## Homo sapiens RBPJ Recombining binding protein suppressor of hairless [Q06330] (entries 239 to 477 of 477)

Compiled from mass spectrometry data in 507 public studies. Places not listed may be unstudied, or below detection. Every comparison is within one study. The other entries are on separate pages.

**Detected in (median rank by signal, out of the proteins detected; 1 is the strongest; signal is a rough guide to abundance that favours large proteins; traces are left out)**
• Kasumi-1 cells	no. 3500 of 5900 (1 study)
• MM.1S cells	no. 3800 of 6800 (3 studies, 3400 to 4000)
• HEK293 Flp-In cells	no. 4200 of 8400 (1 study)
• HFF-1 cells	no. 3900 of 7200 (2 studies, 3300 to 4500)
• SK-MEL-2 cells	no. 3700 of 6600 (1 study)
• lung	no. 4600 of 9800 (2 studies, 4400 to 4800)
• astrocytes (Homo sapiens with Human immunodeficiency virus 1 with Severe acute respiratory syndrome coronavirus 2)	no. 3400 of 5600 (1 study)
• pericytes (Homo sapiens with Human immunodeficiency virus 1 with Severe acute respiratory syndrome coronavirus 2)	no. 3700 of 6500 (1 study)
• 1BR3-hTERT cells	no. 4000 of 7400 (1 study)
• HT-29 cells	no. 4200 of 8300 (4 studies, 3900 to 4400)
• 143B cells	no. 3100 of 4500 (1 study)
• astrocytes	no. 3500 of 5600 (1 study)
• MEG-01 cells	no. 4000 of 7300 (2 studies, 3200 to 4700)
• OCI-Ly1 cells	no. 4200 of 7900 (1 study)
• melanoma cells	no. 4000 of 7400 (1 study)
• Hs 578T cells	no. 3500 of 5500 (1 study)
• PANC-1 cells	no. 4200 of 7800 (3 studies, 2600 to 4500)
• CD8+ CAR-T cells	no. 3800 of 6400 (1 study)
• kidney tubular epithelial cells	no. 4500 of 9200 (1 study)
• WM239A cells	no. 4000 of 7200 (1 study)
• U2OS cells	no. 4100 of 7500 (8 studies, middle half 3600 to 4700)
• hTERT RPE-1 cells	no. 4200 of 7800 (2 studies, 3800 to 4500)
• medulloblastoma tumor	no. 4300 of 8300 (1 study)
• SW620 cells	no. 3900 of 6800 (3 studies, 3200 to 3900)
• MCF-7 cells	no. 4200 of 7800 (11 studies, middle half 3300 to 4900)
• lentoid bodies	no. 4400 of 8700 (1 study)
• SK-N-BE(2)-C cells	no. 3300 of 4700 (1 study)
• OVSAHO cells	no. 3400 of 5000 (1 study)
• glioblastoma cells	no. 3500 of 5200 (2 studies, 2200 to 4700)
• HCT-15 cells	no. 3500 of 5400 (1 study)
• Caco-2 cells	no. 4000 of 7100 (2 studies, 3500 to 4600)
• iPSC-derived retinal pigment epithelium	no. 4200 of 7600 (1 study)
• NCI-H1568 cells	no. 4100 of 7200 (1 study)
• iPSC-derived cardiac cells	no. 4000 of 6800 (1 study)
• NCI-H2030 cells	no. 4300 of 7900 (1 study)
• prostate cancer organoids	no. 4100 of 7100 (1 study)
• A431 cells	no. 4300 of 8000 (2 studies, 4200 to 4400)
• microglia	no. 4100 of 7200 (1 study)
• MIA PaCa-2 cells	no. 4300 of 7800 (2 studies, 3800 to 4800)
• ML-2 cells	no. 3700 of 5800 (1 study)
• pericytes (Homo sapiens with Severe acute respiratory syndrome coronavirus 2)	no. 3900 of 6500 (1 study)
• K562 cells	no. 4100 of 7200 (12 studies, middle half 3500 to 4400)
• AMO-1 cells	no. 3600 of 5300 (1 study)
• CD4+ CAR-T cells	no. 3500 of 5100 (1 study)
• SIG-M5 cells	no. 3800 of 5800 (1 study)
• astrocytes (Homo sapiens with Severe acute respiratory syndrome coronavirus 2)	no. 3700 of 5600 (1 study)
• granulosa cells	no. 3700 of 5700 (1 study)
• GSC456 glioblastoma stem cells	no. 4100 of 7000 (1 study)
• LNCaP cells	no. 4000 of 6500 (4 studies, 3500 to 5100)
• ME-1 cells	no. 3700 of 5800 (1 study)
• UM-UC-3 cells	no. 3500 of 5200 (1 study)
• HepG2 cells	no. 4400 of 8000 (10 studies, middle half 4200 to 4800)
• LS1034 cells	no. 4400 of 7900 (1 study)
• KM12SM cells	no. 4100 of 6700 (1 study)
• JJN-3 cells	no. 4600 of 8400 (1 study)
• midbrain organoids	no. 4000 of 6300 (1 study)
• Flp-In 293 cells	no. 4400 of 7700 (1 study)
• PC-3 cells	no. 4400 of 7500 (3 studies, 3900 to 4500)
• cardiac organoids	no. 4100 of 6600 (1 study)
• Calu-3 cells	no. 4400 of 7400 (1 study)
• fibroblasts (Homo sapiens with Murine respirovirus)	no. 4400 of 7300 (1 study)
• H441 cells	no. 4500 of 7700 (2 studies, 4400 to 4600)
• SW1463 cells	no. 4800 of 8600 (1 study)
• DU145 cells	no. 4000 of 6000 (1 study)
• MM6 cells	no. 4000 of 5900 (1 study)
• HT-1080 cells	no. 4800 of 8500 (2 studies, 4700 to 4900)
• lung tumor	no. 4300 of 6800 (2 studies, 4000 to 4600)
• THP-1 macrophages (Homo sapiens with Vaccinia virus)	no. 4400 of 7200 (1 study)
• Calu-3 cells (Homo sapiens with Severe acute respiratory syndrome coronavirus 2)	no. 4500 of 7400 (2 studies, 4400 to 4600)
• HFFF-TERT fibroblasts (Homo sapiens with human cytomegalovirus)	no. 4400 of 7300 (1 study)
• OCI-AML3 cells	no. 4100 of 6000 (1 study)
• breast	no. 4500 of 7300 (1 study)
• synovial fibroblasts	no. 4000 of 6000 (1 study)
• KG-1a cells	no. 4100 of 6000 (1 study)
• GAMG cells	no. 4500 of 7400 (1 study)
• thoracic aorta	no. 4300 of 6800 (1 study)
• Caco-2 cells (Homo sapiens with Severe acute respiratory syndrome coronavirus 2)	no. 4500 of 7400 (1 study)
• iPSC-derived midbrain progenitor cells	no. 4300 of 6700 (1 study)
• LPS141 cells	no. 4300 of 6600 (1 study)
• MelJuSo cells	no. 4300 of 6700 (1 study)
• LS174T cells	no. 4100 of 6000 (1 study)
• BJ-5ta cells	no. 4300 of 6400 (1 study)
• fibroblasts (Homo sapiens with human cytomegalovirus)	no. 4300 of 6600 (1 study)
• exocrine pancreas	no. 4400 of 6700 (1 study)
• colorectal tumor	no. 5400 of 10000 (1 study)
• skin tumor	no. 4300 of 6500 (1 study)
• ovarian tumor	no. 5100 of 8900 (1 study)
• HaCaT cells (Homo sapiens with Human alphaherpesvirus 1)	no. 4400 of 6600 (1 study)
• MCF10A cells	no. 4700 of 7400 (3 studies, 3200 to 5100)
• cholangiocytes	no. 4800 of 7500 (1 study)
• HUVEC	no. 5200 of 8900 (2 studies, 4900 to 5500)
• breast tumor	no. 4700 of 6700 (1 study)
• COR-L24 cells	no. 5200 of 8500 (1 study)
• A549 cells	no. 5100 of 8200 (6 studies, 3500 to 6400)
• articular chondrocytes	no. 4900 of 7200 (1 study)
• hESC-derived organoids	no. 4900 of 7200 (1 study)
• OV81.2 cells	no. 4900 of 7200 (1 study)
• placenta barrier model	no. 4900 of 7200 (1 study)
• retinal pigment epithelium	no. 4900 of 7100 (1 study)
• HaCaT cells	no. 5200 of 8100 (2 studies, 4500 to 6000)
• renal proximal tubular epithelial cells (Homo sapiens with BK polyomavirus)	no. 5100 of 7500 (1 study)
• A549 cells (Homo sapiens with Influenza A virus)	no. 5500 of 8800 (2 studies, 4800 to 6300)
• valve interstitial cells	no. 5200 of 7600 (1 study)
• BT-20 cells	no. 5400 of 8100 (1 study)
• renal proximal tubular epithelial cells	no. 5200 of 7500 (1 study)
• lymphoma cell lines	no. 6000 of 9100 (1 study)
• brain endothelial cells	no. 6000 of 8500 (1 study)
• head and neck squamous cell carcinoma tumor	no. 6400 of 9200 (1 study)

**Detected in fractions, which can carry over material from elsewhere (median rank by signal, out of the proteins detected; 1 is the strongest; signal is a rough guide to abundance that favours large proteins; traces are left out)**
• MDA-MB-231 cells, nucleus	no. 930 of 4600 (1 study)
• RPE1 cells, chromatin	no. 940 of 4600 (1 study)
• HEK293F cells, nucleus	no. 1000 of 5100 (1 study)
• Huh7 cells, nucleus	no. 970 of 4200 (1 study)
• HEK293 cells, chromatin	no. 1000 of 4500 (1 study)
• KBM-7 cells, chromatin	no. 940 of 3200 (1 study)
• engineered vascular tissue, ECM-enriched extract (guanidine)	no. 2200 of 7800 (1 study)

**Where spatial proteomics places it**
• nucleus	NCI-H1568 cells, NCI-H1975 cells, NCI-H2009 cells, NCI-H727 cells, HEK293 cells, SGBS adipocytes, SGBS preadipocytes, iNeurons
• nucleosol	HCC827 cells, MCF7 cells, NCI-H322 cells

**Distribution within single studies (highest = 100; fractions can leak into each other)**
• MDA-MB-231 cells 100, HCC1599 cells 81, BT-549 cells 67, HCC2157 cells 66, down to HCC1937 cells 38
• induced pluripotent stem cells 100, embryoid bodies 69, foreskin fibroblasts 50
• RKO cells 100, induced pluripotent stem cells 96, HT-29 cells 39
• PL-21 cells 100, U-937 cells 84, THP-1 cells 77, SKM-1 cells 69, down to KG-1 cells 16
• A375 cells 100, RPMI-7951 cells 70, SK-MEL-1 cells 55, SH-4 cells 31, down to G-361 cells 20
• NALL-1 cells 100, TMD5 cells 94, RPMI-8402 cells 84, SEM cells 83, down to PEER cells 48
• SU.86.86 cells 100, KYSE-270 cells 97, TT cells 68, COR-L24 cells 35
• induced pluripotent stem cells 100, iPSC-derived endothelial cells 13, HUVEC 10
• Huh7 cells 100, PH5CH hepatocytes 74, Hep3B cells 55, HLF cells 48, down to PLC/PRF/5 cells 15
• SK-MEL-147 cells 100, NCI-H1975 cells 97, BLM cells 87, LPS141 cells 82, down to MCF7 cells 44
• AsPC-1 cells 100, PANC-1 cells 48, Panc 10.05 cells 33, HPAC cells 30, down to SW1990 cells 6
• RKO cells 100, Jurkat cells 48, HEK293 cells 39, U2OS cells 38, down to A549 cells 3
• Huh7 cells 100, PH5CM-LTb1 cells 78, PH5CH-LTm cells 75, PH5CH cells 74, down to PLC/PRF/5 cells 15
• GIN8 cells 100, GIN28 cells 72, astrocytes 62, GIN31 cells 44
• fractions of neural stem cells: nucleus 100, whole 16, cytosol 9
• NOMO-1 cells 100, MOLM-16 cells 27, K562 cells 27

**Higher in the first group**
• BT-549 triple-negative breast cancer cells vs non-tumorigenic MCF-10A cells [human BT-549 breast cancer cells vs human MCF-10A breast epithelial cells]: 3.1x (n=9)
• 3D culture vs 2D culture [human C3A hepatocellular carcinoma cells]: 2x (n=3)
• 48 h after BCR stimulation vs before stimulation [primary chronic lymphocytic leukemia B cells from peripheral blood of patients, cultured ex vivo]: 2.1x (n=6)
• chronic heat stress 39 °C for 1 day vs 37 °C, wild type [human HEK293T cells]: 1.5x (n=3)
• cPDS vs untreated [human HEK293T cells]: 1.7x (n=5)
• ATG12 knockout vs wild type [day-12 induced neurons derived from human H9 embryonic stem cells]: 1.4x (n=3)
• chronic BRAF-inhibitor resistant vs parental, both DMSO-treated [human K029A melanoma cells]: 3x (n=3)
• large cell neuroendocrine carcinoma vs adenocarcinoma [early-stage non-small cell lung cancer tumours]: 1.4x (n=10)
• long-term estrogen-deprived (LTED) vs parental, both serum-starved and unstimulated [human MCF7 breast cancer cells]: 2x (n=3)
• long-term estrogen deprivation vs parental regular medium [human MCF7 breast cancer cells]: 1.9x (n=3)
• MDA-MB-231 triple-negative breast cancer cells vs non-tumorigenic MCF-10A cells [human MDA-MB-231 breast cancer cells vs human MCF-10A breast epithelial cells]: 13x (n=9)
• PMA vs untreated [human MO3.13 oligodendroglial cell line]: 1.6x (n=3)
• differentiation medium vs proliferation medium [immortalized human skeletal muscle cells (7304.1 line) in differentiation medium vs immortalized human skeletal muscle cells (7304.1 line) in proliferation medium]: quantified only in differentiated control (n=3)
• hypoxia (1% O2, 24 h) vs normoxia (20% O2, 24 h) [primary proximal tubular epithelial cells cultured from human kidney]: 1.4x (n=3)
• 48 h after enzymatic dissociation vs undissociated monolayer [human induced pluripotent stem cell-derived retinal pigment epithelium monolayers]: 1.8x (n=3)

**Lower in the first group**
• 6 Gy irradiation (48 h) vs untreated, in PBRM1 knockout cells [human 1BR3-hTERT immortalized fibroblasts]: 1.5x (n=2)
• vemurafenib (24 h) vs untreated [human A375 melanoma cells]: 1.7x (n=3)
• bleomycin (60 ug/mL, 72 h) vs DMSO control [human A549 lung adenocarcinoma cells]: 1.6x (n=5)
• adrenocortical tumour vs normal adrenal tissue [adrenal gland tissue from children]: 1.6x (n=32)
• osteogenic induction for 14 days vs growth medium (day 0), control shRNA cells [human ASC/TERT1 adipose-derived mesenchymal stem cells carrying a control shRNA vector]: 2.1x (n=3)
• IMT1 (96 h) vs untreated [cultured human cancer cells]: 1.3x (n=5)
• day 70 vs day 0 of differentiation [human cerebral organoids derived from stem cells]: 1.3x (n=4)
• day 120 vs day 0 of differentiation [human cerebral organoids derived from stem cells]: 1.5x (n=4)
• FBL knockdown vs scrambled control, 48 h [cultured human cells]: 1.3x (n=3)
• FBL knockdown vs scrambled control, 96 h [cultured human cells]: 1.3x (n=3)
• STM METTL3 inhibitor vs DMSO [secreted proteins in conditioned medium of cultured human cells]: 1.3x (n=4)
• 30 days of differentiation vs undifferentiated stem cells [human neocortex-derived neuroepithelial stem cell cultures]: 1.7x (n=3)
• 90 days of differentiation vs undifferentiated stem cells [human neocortex-derived neuroepithelial stem cell cultures]: 2.2x (n=3)
• 120 days of differentiation vs undifferentiated stem cells [human neocortex-derived neuroepithelial stem cell cultures]: 1.6x (n=2)
• embryoid bodies vs iPSCs [embryoid bodies differentiated from human hi12 iPSCs vs human hi12 induced pluripotent stem cells]: 1.4x (n=3)
• embryoid body differentiation vs undifferentiated stem cells [embryoid bodies differentiated from human HS980 embryonic stem cells vs human HS980 embryonic stem cells]: 1.6x (n=3)
• HSV-1 infection 36 h vs 0 h [human gingival fibroblasts cultured in vitro]: 1.7x (n=3)
• HSV-1 infection 48 h vs 0 h [human gingival fibroblasts cultured in vitro]: 1.6x (n=3)
• FLAG-UPF3A overexpression vs wild type [human HEK293 cells]: quantified only in wild type (n=4)
• CD44 siRNA knockdown vs control [human Hs578T breast cancer cells]: 1.4x (n=3)
• Inflachromene (5 days) vs untreated [proliferative early-passage human IMR90 lung fibroblasts]: 1.5x (n=3)
• DMAG-17 (3 days) vs untreated [proliferative early-passage human IMR90 lung fibroblasts]: 1.8x (n=3)
• induced hepatocytes vs iPSCs, both control [induced hepatocytes differentiated from human iPSCs in culture vs human induced pluripotent stem cells]: quantified only in iPSC control (n=5)
• Ngn2-induced neurons (18 days) vs hiPSCs [human hiPSC-derived Ngn2-induced neurons vs human hiPSCs]: 2.2x (n=2)
• day 10 vs day 0 of neuronal differentiation [H9 human embryonic stem cells differentiating into induced neurons by NGN2 induction]: 1.4x (n=2)
• day 7 of neuronal induction vs undifferentiated iPSCs [human iPSC-derived cells carrying doxycycline-inducible NGN2, cultured feeder-free]: 2.7x (n=3)
• day 14 of neuronal induction vs undifferentiated iPSCs [human iPSC-derived cells carrying doxycycline-inducible NGN2, cultured feeder-free]: 2.9x (n=3)
• iPSC-derived endothelial cells (day 21) vs undifferentiated iPSCs [human iPSC-derived endothelial cells vs human induced pluripotent stem cells]: 7.1x (n=3)
• day 17 of differentiation vs day 0 [human induced pluripotent stem cells differentiated into keratinocytes in culture]: 4x (n=5)
• day 10 of neuronal differentiation vs undifferentiated iPSCs [human KOLF2.1J iPSCs differentiated into neurons in culture]: 2.9x (n=5)
• day 14 of neuronal differentiation vs undifferentiated iPSCs [human KOLF2.1J iPSCs differentiated into neurons in culture]: 4.4x (n=5)
• day 21 of neuronal differentiation vs undifferentiated iPSCs [human KOLF2.1J iPSCs differentiated into neurons in culture]: 3.1x (n=5)
• day 28 of neuronal differentiation vs undifferentiated iPSCs [human KOLF2.1J iPSCs differentiated into neurons in culture]: 3x (n=5)
• day 7 of differentiation vs day 0 iPSCs [human Ff-I01 iPSCs differentiated into hepatocyte-like cells in 2D culture]: 1.4x (n=3)
• day 9 of differentiation vs day 0 iPSCs [human Ff-I01 iPSCs differentiated into hepatocyte-like cells in 2D culture]: 1.6x (n=3)
• day 11 of differentiation vs day 0 iPSCs [human Ff-I01 iPSCs differentiated into hepatocyte-like cells in 2D culture]: 2x (n=3)
• day 13 of differentiation vs day 0 iPSCs [human Ff-I01 iPSCs differentiated into hepatocyte-like cells in 2D culture]: 3.1x (n=3); this study has 2 more such comparisons
• basal-out suspension culture vs Matrigel culture, both in differentiation medium for 6 days [human jejunal enteroids derived from adult stem cells]: 2x (n=4)
• M1 macrophages vs monocytes [monocyte-derived myeloid cells from healthy human blood donors vs monocytes from healthy human blood donors]: 2.6x (n=3)
• cisplatin-resistant vs cisplatin-sensitive [human MDA-MB-231 triple-negative breast cancer cells]: 1.7x (n=3)
• cisplatin-resistant vs cisplatin-sensitive [human MDA-MB-231 triple-negative breast cancer cells]: 2x (n=3)
• palbociclib (7 days) vs DMSO, in serum-containing medium [human MDA-MB-231 breast cancer cells]: 2.2x (n=2)
• palbociclib (7 days) vs DMSO, serum-free medium for the last 24 h [human MDA-MB-231 breast cancer cells]: 1.9x (n=3)
• CAF-induced MDSC vs immature dendritic cells [monocyte-derived myeloid cells from healthy human blood donors]: 2.9x (n=3)
• MEK inhibitor (72 h) vs DMSO [human high-grade serous ovarian cancer cells]: quantified only in DMSO (n=3)
• RMC-7977 (168 h) vs DMSO [human PANC-1 pancreatic cancer cells]: 1.7x (n=3)
• day 18 vs day 0 of neuronal induction, 2D culture [human ReNcell neural stem cells differentiated into neurons]: 1.4x (n=2)
• 12 h after enzymatic dissociation vs undissociated monolayer [human induced pluripotent stem cell-derived retinal pigment epithelium monolayers]: 1.8x (n=3)
• differentiation for 10 days vs undifferentiated, wild type [human SH-SY5Y neuroblastoma cells]: 2x (n=3)
• VZV infection (22 h) vs uninfected [human SK-N-BE2 neuroblastoma cells]: 1.6x (n=4)
• 2% DMSO vs N2B27 medium without DMSO [human naive pluripotent stem cells differentiated in 2D culture toward trophectoderm]: 2.1x
• temozolomide for 6 days vs untreated [human U251 glioblastoma cells under continuous temozolomide treatment]: 1.5x (n=5)
• TA shRNA knockdown vs no knockdown, both with doxycycline for 9 days [human WaGa Merkel cell carcinoma cells]: 1.7x (n=3)
• etoposide-resistant WERI-ETOR vs parental WERI-RB1 [human WERI-RB1 retinoblastoma cells]: 1.6x (n=5)
• aging vs control [human WI-38 fibroblast cells]: 1.5x

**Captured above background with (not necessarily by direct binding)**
• RING1B pull-down vs IgG control, cycling cells [anti-RING1B pull-downs from human fibroblasts vs anti-IgG pull-downs from human fibroblasts]: 4.1x (n=3)
• RING1B pull-down vs IgG control, quiescent cells [anti-RING1B pull-downs from human fibroblasts vs anti-IgG pull-downs from human fibroblasts]: 3.7x (n=3)
• RBM42-APEX2 pull-down vs parental control without APEX2, untreated [streptavidin pull-downs of biotinylated nuclear proteins from human HCT116 cells]: quantified only in RBM42-APEX2 untreated (n=3)
• AMP-Rlig1 pull-down vs bead control, unstressed cells [pull-downs with recombinant AMP-Rlig1 from lysates of human HEK293 Rlig1-knockout cells vs pull-downs with beads alone from lysates of human HEK293 Rlig1-knockout cells]: 7.5x (n=3)
• AMP-Rlig1 pull-down vs bead control, menadione-treated cells [pull-downs with recombinant AMP-Rlig1 from lysates of human HEK293 Rlig1-knockout cells vs pull-downs with beads alone from lysates of human HEK293 Rlig1-knockout cells]: 5.2x (n=3)
• K57A-Rlig1 pull-down vs bead control, menadione-treated cells [pull-downs with recombinant K57A-Rlig1 from lysates of human HEK293 Rlig1-knockout cells vs pull-downs with beads alone from lysates of human HEK293 Rlig1-knockout cells]: 2.7x (n=3)
• N-terminal BirA-PAX3-FOXO1 proximity labelling vs BirA alone [streptavidin pull-downs of biotinylated proteins from human HEK293T cells]: 2.6x (n=4)
• C-terminal BirA-PAX3-FOXO1 proximity labelling vs BirA alone [streptavidin pull-downs of biotinylated proteins from human HEK293T cells]: 4.4x (n=4)
• nucleosome pull-down vs empty beads [streptavidin-bead pull-downs from human HEK293T cell lysate]: 14x (n=3)
• chromatosome (unmodified H1.2) pull-down vs empty beads [streptavidin-bead pull-downs from human HEK293T cell lysate]: 15x (n=3)
• ZNF746 miniTurbo pull-down (DMSO) vs NLS-miniTurbo control [streptavidin pull-downs of biotinylated proteins from human HEK293T cells expressing miniTurbo fusions]: quantified only in ZNF746 DMSO (n=3)
• double-stranded DNA oligomer 033 pull-down vs beads only [lysates of interferon-treated, differentiated HBV-replicating HepG2H1.3 cells, pulled down with streptavidin beads]: quantified only in dsDNA 033 (n=4)
• Menin-GFP pull-down vs control beads, untreated [anti-GFP pull-downs from nuclear extracts of human MOLM13 cells expressing Menin-GFP]: quantified only in Menin-GFP (n=2)
• Menin-GFP pull-down vs control agarose beads, VTP-50469 treated cells [nuclear extract pull-downs from human MV4-11 cells expressing doxycycline-induced Menin-GFP]: quantified only in VTP Menin-GFP (n=3)
• double-stranded ISD vs single-stranded ISD DNA [nucleic acid affinity pull-downs from lysates of human THP-1 cells]: 310x (n=3)

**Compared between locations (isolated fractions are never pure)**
• nucleus vs cytosol, resting cells [Homo sapiens CD4+ T cells]: 5x higher (n=3)
• nucleus vs cytoplasm in mock-infected cells [Homo sapiens cultured cells]: 25x higher (n=4)
• fibroblasts vs iPSCs [Homo sapiens]: 1.9x lower (n=3)
• foreskin fibroblasts vs H9 embryonic stem cells [Homo sapiens]: 1.6x lower (n=3)
• foreskin fibroblasts vs HS980 embryonic stem cells [Homo sapiens]: 1.7x lower (n=3)
• nuclear fraction vs cytoplasmic fraction [Homo sapiens HEK293F cells]: 6.2x higher (n=4)
• HepG2 cells vs PH5CH hepatocytes [Homo sapiens]: 2.4x lower (n=3)
• HLE cells vs PH5CH hepatocytes [Homo sapiens]: 1.9x lower (n=3)
• HT-29 cells vs iPSCs [Homo sapiens]: 2.4x lower (n=3)
• HUVECs vs iPSCs [Homo sapiens]: 9.7x lower (n=3)
• hiPS cells vs HEK293 cells, both carrying inducible KRAB-dCas9 [Homo sapiens]: 2.1x higher (n=3)
• CD44-negative GLAST-negative oligodendrocyte-like cells vs CD44-positive GLAST-positive astrocyte-like cells [sorted cells of the IDH1-mutant astrocytoma-derived line LGG275 after growth factor withdrawal]: 3.2x higher (n=3)
• nucleus vs whole cell input [human neural stem cells]: 5.7x higher (n=4)
• nucleus vs cytosol [human neural stem cells]: 9.3x higher (n=4)
• hSYN1::dTomato+ neurons vs SOX2::EGFP+ progenitors at day 40 [Homo sapiens]: 1.6x lower (n=3)
• hSYN1::dTomato+ neurons vs SOX2::EGFP+ progenitors at day 90 [Homo sapiens]: 1.6x lower (n=3)
• hSYN1::dTomato+ neurons vs SOX2::EGFP+ progenitors at day 120 [Homo sapiens]: 1.5x lower (n=3)

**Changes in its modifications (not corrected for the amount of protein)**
• K21 acetylation (Q06330): MS-275 (3 µM, 24 h) vs untreated [human HAP1 cells]: 1.6x higher (n=3)
• K21 acetylation (Q06330): HDAC3 knockout with catalytically inactive HDAC3 vs wild type [human HAP1 cells]: 5.3x higher (n=3)
• K64 acetylation (Q06330): HDAC3 knockout with catalytically inactive HDAC3 vs wild type [human HAP1 cells]: 2.2x higher (n=3)
• S7 phosphorylation (Q06330): cisplatin for 24 h vs untreated, V5 control cells [human OVCAR5 ovarian cancer cells]: 3x higher (n=4)